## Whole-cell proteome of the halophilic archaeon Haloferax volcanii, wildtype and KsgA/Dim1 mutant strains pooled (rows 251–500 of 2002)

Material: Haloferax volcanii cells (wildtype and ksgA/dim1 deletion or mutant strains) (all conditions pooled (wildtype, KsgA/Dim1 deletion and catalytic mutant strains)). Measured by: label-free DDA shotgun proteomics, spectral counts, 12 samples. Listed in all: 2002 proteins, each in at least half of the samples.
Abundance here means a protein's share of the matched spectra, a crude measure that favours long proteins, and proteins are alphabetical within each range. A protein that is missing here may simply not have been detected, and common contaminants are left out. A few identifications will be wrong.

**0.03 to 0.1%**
gene_or_accession,description
agl11,Low-salt glycan biosynthesis nucleotidyltransferase Agl11
aglB,Dolichyl-monophosphooligosaccharide--protein glycotransferase AglB
aglM,UDP-glucose 6-dehydrogenase AglM
arcS,Archaeosine synthase
cas7,CRISPR-associated protein Cas7
cetZ6,Tubulin-like protein CetZ6
citZ,Citrate synthase
ftsY,Signal recognition particle receptor FtsY
gndA,"6-phosphogluconate dehydrogenase, NAD(+)-dependent, decarboxylating"
gpdA1,Anaerobic glycerol-3-phosphate dehydrogenase subunit A1
HVO_0001,Orc1-type DNA replication protein
HVO_0004,NamA family oxidoreductase
HVO_0009,tryptophanase
HVO_0024,thiosulfate sulfurtransferase
HVO_0041,ornithine carbamoyltransferase
HVO_0044,acetylglutamate kinase
HVO_0046,probable glutamate--argW ligase
HVO_0048,argininosuccinate lyase
HVO_0058,ABC-type transport system ATP-binding protein (probable substrate dipeptide/oligopeptide)
HVO_0059,ABC-type transport system ATP-binding protein (probable substrate dipeptide/oligopeptide)
HVO_0069,sulfatase
HVO_0070,NifU C-terminal domain protein
HVO_0076,uroporphyrinogen-III synthase
HVO_0077,uroporphyrin-III C-methyltransferase
HVO_0078,hydroxymethylbilane synthase (porphobilinogen deaminase)
HVO_0081,"glutamate-1-semialdehyde 2,1-aminomutase"
HVO_0087,porphobilinogen synthase
HVO_0100,NMD3 family protein
HVO_0112,tetratricopeptide repeat protein
HVO_0128,probable dephospho-CoA kinase
HVO_0138,tyrosine--tRNA ligase
HVO_0145,replication factor C small subunit
HVO_0165,5-methylthioadenosine/S-adenosylhomocysteine deaminase
HVO_0180,23S rRNA (uridine-2'-O-) methyltransferase
HVO_0196,DUF1931 domain protein
HVO_0220,ATP-dependent DNA helicase MCM
HVO_0236,tRNA (guanine(26)-N(2))-dimethyltransferase
HVO_0240,Lrp/AsnC family transcription regulator
HVO_0242,aminopeptidase (homolog to leucyl aminopeptidase / aminopeptidase T)
HVO_0243,threonine aldolase
HVO_0310,A-type ATP synthase subunit H
HVO_0321,peptide chain release factor aRF-1
HVO_0353,30S ribosomal protein S12
HVO_0399,Uncharacterized protein
HVO_0406,RNA-binding protein AU-1
HVO_0415,repair helicase UvrD
HVO_0424,ABC-type transport system ATP-binding protein
HVO_0431,HAD superfamily hydrolase
HVO_0449,prephenate dehydratase
HVO_0454,alanine dehydrogenase
HVO_0459,enamine/imine deaminase
HVO_0464,threonine ammonia-lyase
HVO_0467,PhoU/TrkA-C domain protein
HVO_0476,UCP015877 family protein
HVO_0484,50S ribosomal protein L16
HVO_0551,DNA mismatch repair protein MutL
HVO_0552,DNA mismatch repair protein MutS
HVO_0590,nicotinate-nucleotide-dimethylbenzimidazole phosphoribosyltransferase
HVO_0654,50S ribosomal protein L43e
HVO_0688,Chromosome segregation protein SMC
HVO_0689,chromosome segregation protein Smc
HVO_0692,probable 6-oxopurine phosphorylase
HVO_0697,PAC2 family protein
HVO_0725,probable oxidoreductase (short-chain dehydrogenase family)
HVO_0736,DUF302 family protein
HVO_0738,Uncharacterized protein
HVO_0769,TRAM domain protein
HVO_0790,"2-amino-3,7-dideoxy-D-threo-hept-6-ulosonate synthase"
HVO_0812,phosphoenolpyruvate synthase
HVO_0817,amine oxidase family protein
HVO_0818,threonine synthase
HVO_0826,peptidase M42 family protein
HVO_0836,probable M28 family peptidase (homolog to aminopeptidase YwaD)
HVO_0867,HD family hydrolase
HVO_0868,GalE family epimerase/dehydratase
HVO_0876,methylglyoxal synthase
HVO_0889,FAD-dependent oxidoreductase
HVO_0911,GTP-binding protein Drg
HVO_0950,"2-dehydro-3-deoxy-phosphogluconate aldolase, bacterial-type"
HVO_0972,pilin PilA
HVO_0974,"6,7-dimethyl-8-ribityllumazine synthase"
HVO_0979,NADH dehydrogenase-like complex subunit B
HVO_0982,NADH dehydrogenase-like complex subunit I
HVO_0997,probable Xaa-Pro dipeptidase
HVO_1009,probable oxidoreductase (aldo-keto reductase family protein)
HVO_1042,DNA-directed RNA polymerase subunit L
HVO_1054,aspartyl/glutamyl-tRNA(Asn/Gln) amidotransferase subunit A
HVO_1061,oxidoreductase (homolog to thioredoxin-disulfide reductase)
HVO_1073,ThiJ/PfpI domain protein
HVO_1079,Sulfate adenylyltransferase small subunit-like protein
HVO_1080,Uncharacterized protein
HVO_1105,MiaB-like tRNA modifying enzyme
HVO_1125,cysteine--tRNA ligase
HVO_1164,HD family hydrolase
HVO_1174,transcription initiation factor TFE
HVO_1175,DUF2110 family protein
HVO_1181,transcription regulator (homolog to phosphate uptake regulator)
HVO_1238,probable oxidoreductase (aldo-keto reductase family protein)
HVO_1271,receiver box response regulator
HVO_1284,GTP cyclohydrolase 3
HVO_1299,cro/C1 family transcription regulator
HVO_1300,triosephosphate isomerase
HVO_1327,AAA-type ATPase (CDC48 subfamily)
HVO_1337,rpa-associated protein
HVO_1338,replication protein A
HVO_1370,gamma-glutamyl phosphate reductase
HVO_1395,M20 family amidohydrolase (homolog to indole-3-acetyl-aspartate hydrolase)
HVO_1396,FAD-dependent oxidoreductase (homolog to geranylgeranyl reductase)
HVO_1400,ABC-type transport system ATP-binding protein (probable substrate sugar)
HVO_1439,cysteine synthase
HVO_1440,Uncharacterized protein
HVO_1444,3-hydroxyacyl-CoA dehydrogenase
HVO_1453,glutamate dehydrogenase (NADP)
HVO_1454,aspartate carbamoyltransferase catalytic subunit
HVO_1478,transcription initiation factor TFB
HVO_1481,UspA domain protein
HVO_1491,HAD superfamily hydrolase
HVO_1507,acetolactate synthase small subunit
HVO_1508,acetolactate synthase large subunit
HVO_1536,phosphoglycolate phosphatase
HVO_1540,glycerol-3-phosphate dehydrogenase subunit C
HVO_1543,phosphocarrier protein HPr
HVO_1560,UPF0212 family protein
HVO_1570,DNA topoisomerase 6 subunit A
HVO_1576,GalE family epimerase/dehydratase
HVO_1589,molecular chaperone DnaJ
HVO_1592,DnaJ/DnaK ATPase stimulator GrpE
HVO_1593,PAC2 family protein
HVO_1603,ABC-type transport system periplasmic substrate-binding protein (probable substrate nitrate/sulfonate/bicarbonate)
HVO_1625,Uncharacterized protein
HVO_1631,S-adenosyl-L-methionine:L-histidine 3-amino-3-carboxypropyltransferase
HVO_1633,UPF0342 family protein
HVO_1670,rRNA/tRNA 2'-O-methyltransferase complex protein Nop5
HVO_1690,DHH/RecJ family phosphoesterase
HVO_1692,probable iron-sulfur protein (4Fe-4S)
HVO_1697,FAD-dependent oxidoreductase (GlcD/DLD_GlcF/GlpC domain fusion protein)
HVO_1760,ABC-type transport system ATP-binding protein
HVO_1788,probable sulfite/nitrite reductase (ferredoxin)
HVO_1799,Digeranylgeranylglycerophospholipid reductase
HVO_1829,aminopeptidase (homolog to leucyl aminopeptidase / aminopeptidase T)
HVO_1866,uridylate kinase
HVO_1874,probable oxidoreductase (aldo-keto reductase family protein)
HVO_1918,beta-lactamase domain protein
HVO_1940,DNA mismatch repair protein MutS
HVO_1967,glucose-6-phosphate isomerase
HVO_1973,Uncharacterized protein
HVO_1979,tRNA pseudouridine synthase Pus10
HVO_1981,Twin-arginine translocation signal domain-containing protein
HVO_2070,Alpha-galactosidase NEW3 domain-containing protein
HVO_2080,CARDB domain-containing protein
HVO_2091,pyridoxal phosphate-dependent aminotransferase
HVO_2183,aldehyde ferredoxin oxidoreductase
HVO_2187,TIGR01210 family protein
HVO_2191,formyltetrahydrofolate deformylase
HVO_2225,AstE family protein
HVO_2227,siroheme decarboxylase AhbA
HVO_2239,UspA domain protein
HVO_2242,translation initiation factor aIF-2 beta subunit / probable RNA-binding protein
HVO_2304,molybdopterin molybdenumtransferase
HVO_2305,molybdopterin molybdenumtransferase
HVO_2311,glutamyl-tRNA reductase
HVO_2325,Amphi-Trp domain-containing protein
HVO_2333,Aspartate kinase
HVO_2345,flavin-dependent pyridine nucleotide oxidoreductase
HVO_2350,YyaL family protein
HVO_2413,translation elongation factor aEF-1 alpha subunit
HVO_2425,GNAT family acetyltransferase
HVO_2432,ABC-type transport system periplasmic substrate-binding protein (probable substrate glutamine/glutamate/polar amino acids)
HVO_2471,propionyl-CoA carboxylase carboxyltransferase component
HVO_2483,probable nucleoside deaminase (cytosine/guanine deaminase)
HVO_2487,aspartate-semialdehyde dehydrogenase
HVO_2494,cytidylate kinase
HVO_2499,UspA domain protein
HVO_2511,glutamyl-tRNA(Gln) amidotransferase subunit D
HVO_2516,"phosphoglycerate mutase, 2,3-biphosphateglycerate-independent type"
HVO_2536,TIGR00300 family protein
HVO_2550,30S ribosomal protein S14
HVO_2557,50S ribosomal protein L29
HVO_2560,30S ribosomal protein S19
HVO_2561,50S ribosomal protein L2
HVO_2562,50S ribosomal protein L23
HVO_2610,deoxyribose-phosphate aldolase
HVO_2614,uridine phosphorylase
HVO_2620,cytochrome bc1 complex Rieske iron-sulfur protein
HVO_2622,probable oxidoreductase (aldo-keto reductase family protein)
HVO_2625,GMP synthase (glutamine-hydrolyzing) subunit B
HVO_2646,dihydroxy-acid dehydratase
HVO_2703,3-methyl-2-oxobutanoate hydroxymethyltransferase
HVO_2706,translation initiation factor aIF-2B delta subunit
HVO_2708,YfiH family protein
HVO_2712,tRNA-splicing ligase RtcB
HVO_2716,acyl-CoA dehydrogenase
HVO_2738,30S ribosomal protein S28e
HVO_2739,50S ribosomal protein L24e
HVO_2740,nucleoside-diphosphate kinase
HVO_2743,5-methyltetrahydropteroyltriglutamate--homocysteine S-methyltransferase (methionine synthase II)
HVO_2753,Zinc finger protein HVO_2753
HVO_2761,mevalonate kinase
HVO_2777,30S ribosomal protein S9
HVO_2782,30S ribosomal protein S11
HVO_2796,Uncharacterized protein
HVO_2809,succinate dehydrogenase subunit B
HVO_2815,3-hydroxyacyl-CoA dehydrogenase / enoyl-CoA hydratase
HVO_2857,"probable inositol-1(or 4)-monophosphatase / fructose-1,6-bisphosphatase, archaeal-type"
HVO_2861,Transcriptional regulator
HVO_2873,flap endonuclease Fen1
HVO_2880,mRNA surveillance protein pelota
HVO_2886,GNAT family acetyltransferase
HVO_2896,A/G-specific adenine glycosylase
HVO_2916,probable oxidoreductase (short-chain dehydrogenase family)
HVO_2932,GTP-binding protein
HVO_2941,nonhistone chromosomal protein
HVO_2951,tryptophan--tRNA ligase
HVO_2958,2-oxo-3-methylvalerate dehydrogenase E1 component alpha subunit
HVO_2959,2-oxo-3-methylvalerate dehydrogenase E1 component beta subunit
HVO_2965,phosphoserine phosphatase
HVO_2972,Uncharacterized protein
HVO_2985,Uncharacterized protein
HVO_2988,1-(5-phosphoribosyl)-5-[(5-phosphoribosylamino)methylideneamino] imidazole-4-carboxamide isomerase
HVO_3010,ATP-dependent RNA helicase/nuclease Hef
HVO_A0274,"probable inositol-1(or 4)-monophosphatase / fructose-1,6-bisphosphatase, archaeal-type"
HVO_A0378,N-methylhydantoinase (ATP-hydrolyzing) B
HVO_A0379,N-methylhydantoinase (ATP-hydrolyzing) A
HVO_A0487,"cobyrinate a,c-diamide synthase"
HVO_A0562,urocanate hydratase
HVO_A0633,pilin PilA
HVO_B0047,ABC-type transport system periplasmic substrate-binding protein
HVO_B0049,cobalt-precorrin-8 methylmutase
HVO_B0052,PQQ repeat protein
HVO_B0055,Cobalamin biosynthesis protein
HVO_B0062,cobalt-precorrin-6B C15-methyltransferase (decarboxylating)
HVO_B0070,pyridoxal phosphate-dependent aminotransferase
HVO_B0071,oxidoreductase (homolog to zinc-containing alcohol dehydrogenase)
HVO_B0117,Uncharacterized protein
HVO_B0182,deoxyhypusine synthase
HVO_B0248,probable oxidoreductase (short-chain dehydrogenase family)
HVO_B0287,TRAM domain protein
kdgK1,2-dehydro-3-deoxygluconokinase/2-dehydro-3-deoxygalactonokinase
leuB,3-isopropylmalate dehydrogenase
leuC,3-isopropylmalate dehydratase large subunit
lig,DNA ligase
mptA,GTP cyclohydrolase MptA
psmA2,Proteasome subunit alpha 2
ptfA,PTS system fructose-specific EIIA component
ptfB,PTS system fructose-specific EIIB component
sod2/sod1,Superoxide dismutase [Mn] 2
srp19,Signal recognition particle 19 kDa protein
sufS,Cysteine desulfurase
tgtA,tRNA-guanine(15) transglycosylase
trpC,Indole-3-glycerol phosphate synthase